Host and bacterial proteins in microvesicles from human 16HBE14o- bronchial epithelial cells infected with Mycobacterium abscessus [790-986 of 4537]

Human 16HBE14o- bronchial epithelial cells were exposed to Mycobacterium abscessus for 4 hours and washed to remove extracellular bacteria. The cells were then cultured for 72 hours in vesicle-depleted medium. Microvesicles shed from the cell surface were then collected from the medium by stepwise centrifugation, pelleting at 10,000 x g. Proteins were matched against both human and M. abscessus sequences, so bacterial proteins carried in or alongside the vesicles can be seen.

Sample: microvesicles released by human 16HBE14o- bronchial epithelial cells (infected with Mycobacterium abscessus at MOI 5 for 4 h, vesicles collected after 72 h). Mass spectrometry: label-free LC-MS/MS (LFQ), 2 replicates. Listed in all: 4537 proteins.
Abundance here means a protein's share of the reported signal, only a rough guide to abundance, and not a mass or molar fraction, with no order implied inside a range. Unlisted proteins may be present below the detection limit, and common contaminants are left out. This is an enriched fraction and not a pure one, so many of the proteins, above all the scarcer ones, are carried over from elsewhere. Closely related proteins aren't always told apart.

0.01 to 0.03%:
Alanine--tRNA ligase, cytoplasmic (AARS1) from Homo sapiens; Cytosolic acyl coenzyme A thioester hydrolase (ACOT7) from Homo sapiens; Alcohol dehydrogenase class-3 (ADH5) from Homo sapiens; Adenosine kinase (ADK) from Homo sapiens; Acidic leucine-rich nuclear phosphoprotein 32 family member E (ANP32E) from Homo sapiens; Annexin A8 (ANXA8) from Homo sapiens; Argininosuccinate synthase (argG) from Mycobacteroides abscessus; Actin-related protein 2/3 complex subunit 4 (ARPC4) from Homo sapiens; Acid ceramidase (ASAH1) from Homo sapiens; Aspartyl/asparaginyl beta-hydroxylase (ASPH) from Homo sapiens; ATP synthase F(0) complex subunit g, mitochondrial (ATP5MG) from Homo sapiens; ATP synthase epsilon chain (atpC) from Mycobacteroides abscessus; Bargin (BARGIN/SH3BP1) from Homo sapiens; B-cell receptor-associated protein 31 (BCAP31) from Homo sapiens; Cullin-associated NEDD8-dissociated protein 1 (CAND1) from Homo sapiens; Calcium-regulated heat-stable protein 1 (CARHSP1) from Homo sapiens; Caveolae-associated protein 1 (CAVIN1) from Homo sapiens; Chromobox protein homolog 3 (CBX3) from Homo sapiens; PAT complex subunit CCDC47 (CCDC47) from Homo sapiens; Cyclin-dependent kinase 1 (CDK1) from Homo sapiens; Centrosomal protein of 55 kDa (CEP55) from Homo sapiens; Coproheme decarboxylase (chdC) from Mycobacteroides abscessus; Cysteine and histidine-rich domain-containing protein 1 (CHORDC1) from Homo sapiens; Clathrin light chain B (CLTB) from Homo sapiens.
Catechol O-methyltransferase (COMT) from Homo sapiens; Coronin-1B (CORO1B) from Homo sapiens; Cytochrome c oxidase subunit 5A, mitochondrial (COX5A) from Homo sapiens; Cytochrome c oxidase subunit 7A2, mitochondrial (COX7A2) from Homo sapiens; Copine-3 (CPNE3) from Homo sapiens; Cytochrome c (CYCS) from Homo sapiens; Dolichyl-diphosphooligosaccharide--protein glycosyltransferase 48 kDa subunit (DDOST) from Homo sapiens; Deoxyribose-phosphate aldolase (deoC) from Mycobacteroides abscessus; 7-dehydrocholesterol reductase (DHCR7) from Homo sapiens; DnaJ homolog subfamily A member 2 (DNAJA2) from Homo sapiens; Dynein light chain 2, cytoplasmic (DYNLL2) from Homo sapiens; Eukaryotic initiation factor 4A-III (EIF4A3) from Homo sapiens; Eukaryotic translation initiation factor 5 (EIF5) from Homo sapiens; Eukaryotic translation initiation factor 6 (EIF6) from Homo sapiens; Elongin-C (ELOC) from Homo sapiens; Bifunctional glutamate/proline--tRNA ligase (EPRS1) from Homo sapiens; Endoplasmic reticulum resident protein 29 (ERP29) from Homo sapiens; Junctional adhesion molecule A (F11R) from Homo sapiens; F420-dependent glucose-6-phosphate dehydrogenase (fgd) from Mycobacteroides abscessus; Fumarate hydratase, mitochondrial (FH) from Homo sapiens; Fascin (FSCN1) from Homo sapiens; Aspartyl/glutamyl-tRNA(Asn/Gln) amidotransferase subunit B (gatB) from Mycobacteroides abscessus; Lactoylglutathione lyase (GLO1) from Homo sapiens; Glutamate dehydrogenase 1, mitochondrial (GLUD1/GLUD2) from Homo sapiens.
Glycine--tRNA ligase (glyQS) from Mycobacteroides abscessus; Guanine nucleotide-binding protein G(i) subunit alpha-3 (GNAI3) from Homo sapiens; 6-phosphogluconate dehydrogenase Gnd (gnD) from Mycobacteroides abscessus; Guanine nucleotide-binding protein G(I)/G(S)/G(O) subunit gamma-5 (GNG5/GNG5B) from Homo sapiens; Golgi-associated PDZ and coiled-coil motif-containing protein (GOPC) from Homo sapiens; Aspartate aminotransferase, mitochondrial (GOT2) from Homo sapiens; 2,3-bisphosphoglycerate-dependent phosphoglycerate mutase (gpmA) from Mycobacteroides abscessus; Glyoxylate reductase/hydroxypyruvate reductase (GRHPR) from Homo sapiens; Eukaryotic peptide chain release factor GTP-binding subunit ERF3A (GSPT1) from Homo sapiens; Histone H2A.V (H2AZ2/H2AZ1) from Homo sapiens; Trifunctional enzyme subunit alpha, mitochondrial (HADHA) from Homo sapiens; Heterogeneous nuclear ribonucleoprotein M (HNRNPM) from Homo sapiens; 2-heptyl-1-hydroxyquinolin-4(1H)-one methyltransferase (htm) from Mycobacteroides abscessus; Hypoxia up-regulated protein 1 (HYOU1) from Homo sapiens; Isocitrate dehydrogenase [NADP] cytoplasmic (IDH1) from Homo sapiens; MICOS complex subunit MIC60 (IMMT) from Homo sapiens; Inosine-5'-monophosphate dehydrogenase 2 (IMPDH2) from Homo sapiens; Integrator complex subunit 7 (INTS7) from Homo sapiens; Lysine--tRNA ligase (KARS1) from Homo sapiens; KH domain-containing, RNA-binding, signal transduction-associated protein 1 (KHDRBS1) from Homo sapiens; RNA-binding protein KhpA (khpA) from Mycobacteroides abscessus; Far upstream element-binding protein 2 (KHSRP) from Homo sapiens; Prelamin-A/C (LMNA) from Homo sapiens; Lamin-B1 (LMNB1) from Homo sapiens.
Volume-regulated anion channel subunit LRRC8D (LRRC8D) from Homo sapiens; DUF3566 domain-containing protein (MAB_0020) from Mycobacteroides abscessus; Uncharacterized protein (MAB_0108c) from Mycobacteroides abscessus; Ferritin (MAB_0127c) from Mycobacteroides abscessus; Short chain dehydrogenase/reductase (MAB_0191c) from Mycobacteroides abscessus; Polyketide cyclase / dehydrase and lipid transport (MAB_0317) from Mycobacteroides abscessus; MurNAc-LAA domain-containing protein (MAB_0318c) from Mycobacteroides abscessus; Endoribonuclease (MAB_0413) from Mycobacteroides abscessus; Conserved hypothetical membrane protein (MAB_0423c) from Mycobacteroides abscessus; carbonic anhydrase (MAB_0559) from Mycobacteroides abscessus; Probable acetyl-CoA acetyltransferase FadA (MAB_0600) from Mycobacteroides abscessus; Probable acetyl-CoA acetyltransferase FadA (MAB_0612c) from Mycobacteroides abscessus; Type 1 encapsulin shell protein (MAB_0699c) from Mycobacteroides abscessus; DUF3073 domain-containing protein (MAB_0729c) from Mycobacteroides abscessus; Transcriptional regulatory protein PrrA (MAB_0956c) from Mycobacteroides abscessus; Probable enoyl-CoA hydratase/isomerase (MAB_0959) from Mycobacteroides abscessus; Uncharacterized protein (MAB_0974) from Mycobacteroides abscessus; Putative regulatory protein FmdB zinc ribbon domain-containing protein (MAB_1084c) from Mycobacteroides abscessus; Polyketide synthase Pks16 (MAB_1140) from Mycobacteroides abscessus; Probable short-chain dehydrogenase/reductase (MAB_1144c) from Mycobacteroides abscessus; Efem/EfeO family lipoprotein (MAB_1162c) from Mycobacteroides abscessus; methylmalonate-semialdehyde dehydrogenase (CoA acylating) (MAB_1189c) from Mycobacteroides abscessus; Probable serine protease HtrA (MAB_1364) from Mycobacteroides abscessus; glycogen phosphorylase (MAB_1469) from Mycobacteroides abscessus.
Helicase HerA-like C-terminal domain-containing protein (MAB_1534) from Mycobacteroides abscessus; DUF5130 domain-containing protein (MAB_1569) from Mycobacteroides abscessus; Aminopeptidase N (MAB_1571c) from Mycobacteroides abscessus; Probable ferredoxin oxidoreductase, beta subunit (MAB_1595) from Mycobacteroides abscessus; Ribonuclease E (MAB_1607) from Mycobacteroides abscessus; Bacteriophage protein (MAB_1727c) from Mycobacteroides abscessus; Probable adenosine kinase CbhK (MAB_1959) from Mycobacteroides abscessus; Cytochrome bc1 complex cytochrome b subunit (MAB_1966c) from Mycobacteroides abscessus; Cytochrome bc1 complex cytochrome c subunit (MAB_1968c) from Mycobacteroides abscessus; Cyclase (MAB_1981) from Mycobacteroides abscessus; Pyridoxamine 5'-phosphate oxidase-related protein (MAB_2221) from Mycobacteroides abscessus; Anthranilate synthase component I TrpE2/ Salicylate synthase MbtI (MAB_2245) from Mycobacteroides abscessus; TetR family transcriptional regulator (MAB_2457c) from Mycobacteroides abscessus; UspA domain-containing protein (MAB_2489) from Mycobacteroides abscessus; Transcriptional regulatory protein PdtaR (MAB_2627c) from Mycobacteroides abscessus; Uncharacterized protein (MAB_2756c) from Mycobacteroides abscessus; DUF3039 domain-containing protein (MAB_3026c) from Mycobacteroides abscessus; Trans-2,3-dihydro-3-hydroxyanthranilate isomerase (MAB_3035) from Mycobacteroides abscessus; Limonene-1,2-epoxide hydrolase domain-containing protein (MAB_3063) from Mycobacteroides abscessus; Cell division initiation protein (MAB_3258c) from Mycobacteroides abscessus; Thioredoxin-like fold domain-containing protein (MAB_3269c) from Mycobacteroides abscessus; DoxX family protein (MAB_3332c) from Mycobacteroides abscessus; Enoyl-CoA hydratase/isomerase (MAB_3350) from Mycobacteroides abscessus; Cell division protein FtsX (MAB_3474c) from Mycobacteroides abscessus.
Lipoprotein (MAB_3490c) from Mycobacteroides abscessus; UPF0336 protein MAB_3898c (MAB_3898c) from Mycobacteroides abscessus; CobQ/CobB/MinD/ParA nucleotide binding domain-containing protein (MAB_3972c) from Mycobacteroides abscessus; Acyl-CoA synthetase (MAB_4055c) from Mycobacteroides abscessus; Probable methyltransferase (MAB_4103c) from Mycobacteroides abscessus; Transmembrane protein (MAB_4128c) from Mycobacteroides abscessus; Succinate dehydrogenase, flavoprotein subunit (MAB_4422) from Mycobacteroides abscessus; Succinate dehydrogenase, iron-sulfur subunit (MAB_4423) from Mycobacteroides abscessus; Membrane protein, MmpL (MAB_4508) from Mycobacteroides abscessus; Aldehyde dehydrogenase (MAB_4605c) from Mycobacteroides abscessus; Pyridoxamine 5'-phosphate oxidase N-terminal domain-containing protein (MAB_4715c) from Mycobacteroides abscessus; Myo-inositol-1-phosphate synthase (MAB_4907) from Mycobacteroides abscessus; MARCKS-related protein (MARCKSL1) from Homo sapiens; Matrin-3 (MATR3) from Homo sapiens; DNA replication licensing factor MCM7 (MCM7) from Homo sapiens; Myotrophin (MTPN) from Homo sapiens; Unconventional myosin-Ib (MYO1B) from Homo sapiens; Nascent polypeptide-associated complex subunit alpha (NACA) from Homo sapiens; Nicotinamide phosphoribosyltransferase (NAMPT) from Homo sapiens; Neutral cholesterol ester hydrolase 1 (NCEH1) from Homo sapiens; Protein NDRG1 (NDRG1) from Homo sapiens; Normal mucosa of esophagus-specific gene 1 protein (NMES1) from Homo sapiens; NAD(P)H dehydrogenase [quinone] 1 (NQO1) from Homo sapiens; Poly(A)-specific ribonuclease PARN (PARN) from Homo sapiens.
Protein-L-isoaspartate(D-aspartate) O-methyltransferase (PCMT1) from Homo sapiens; Pyridoxal kinase (PDXK) from Homo sapiens; Urokinase plasminogen activator surface receptor (PLAUR) from Homo sapiens; Calcium-independent phospholipase A2-gamma (PNPLA8) from Homo sapiens; Periplakin (PPL) from Homo sapiens; Peroxiredoxin-2 (PRDX2) from Homo sapiens; DNA-dependent protein kinase catalytic subunit (PRKDC) from Homo sapiens; Pre-mRNA-processing factor 19 (PRPF19) from Homo sapiens; Ribose-phosphate pyrophosphokinase 2 (PRPS2) from Homo sapiens; Proteasome subunit alpha type-4 (PSMA4) from Homo sapiens; Proteasome subunit beta type-1 (PSMB1) from Homo sapiens; 26S proteasome non-ATPase regulatory subunit 1 (PSMD1) from Homo sapiens; 26S proteasome non-ATPase regulatory subunit 3 (PSMD3) from Homo sapiens; Proteasome activator complex subunit 1 (PSME1) from Homo sapiens; Phosphoribosylamine--glycine ligase (purD) from Mycobacteroides abscessus; Phosphoribosylformylglycinamidine synthase subunit PurL (purL) from Mycobacteroides abscessus; Phosphoribosylformylglycinamidine synthase subunit PurQ (purQ) from Mycobacteroides abscessus; Glycogen phosphorylase, liver form (PYGL) from Homo sapiens; CTP synthase (pyrG) from Mycobacteroides abscessus; Rac GTPase-activating protein 1 (RACGAP1) from Homo sapiens; Arginine--tRNA ligase, cytoplasmic (RARS1) from Homo sapiens; Small ribosomal subunit protein uS12 (rpsL) from Mycobacteroides abscessus; RuvB-like 1 (RUVBL1) from Homo sapiens; Septin-11 (SEPTIN11) from Homo sapiens.
Septin-7 (SEPTIN7) from Homo sapiens; Sideroflexin-1 (SFXN1) from Homo sapiens; SH3 domain-binding glutamic acid-rich-like protein 3 (SH3BGRL3) from Homo sapiens; Serine hydroxymethyltransferase, mitochondrial (SHMT2) from Homo sapiens; RNA polymerase sigma factor SigA (sigA) from Mycobacteroides abscessus; Monocarboxylate transporter 4 (SLC16A3) from Homo sapiens; Staphylococcal nuclease domain-containing protein 1 (SND1) from Homo sapiens; Small nuclear ribonucleoprotein Sm D1 (SNRPD1) from Homo sapiens; Small nuclear ribonucleoprotein Sm D2 (SNRPD2) from Homo sapiens; Small nuclear ribonucleoprotein-associated protein N (SNRPN/SNRPB) from Homo sapiens; NHP2-like protein 1 (SNU13) from Homo sapiens; Signal peptidase complex subunit 1 (SPCS1) from Homo sapiens; Serine/arginine-rich splicing factor 1 (SRSF1) from Homo sapiens; Translocon-associated protein subunit alpha (SSR1) from Homo sapiens; Translocon-associated protein subunit delta (SSR4) from Homo sapiens; Stomatin-like protein 2, mitochondrial (STOML2) from Homo sapiens; Serine-threonine kinase receptor-associated protein (STRAP) from Homo sapiens; Threonine--tRNA ligase 1, cytoplasmic (TARS1) from Homo sapiens; Testin (TES) from Homo sapiens; Transketolase (TKT) from Homo sapiens; Talin-1 (TLN1) from Homo sapiens; Transmembrane emp24 domain-containing protein 7 (TMED7) from Homo sapiens; Splicing factor U2AF 35 kDa subunit (U2AF1) from Homo sapiens; Vesicle-associated membrane protein-associated protein A (VAPA) from Homo sapiens.
Vinculin (VCL) from Homo sapiens; Vacuolar protein sorting-associated protein 35 (VPS35) from Homo sapiens; Tryptophan--tRNA ligase, cytoplasmic (WARS1) from Homo sapiens; WASH complex subunit 4 (WASHC4) from Homo sapiens; X-ray repair cross-complementing protein 6 (XRCC6) from Homo sapiens.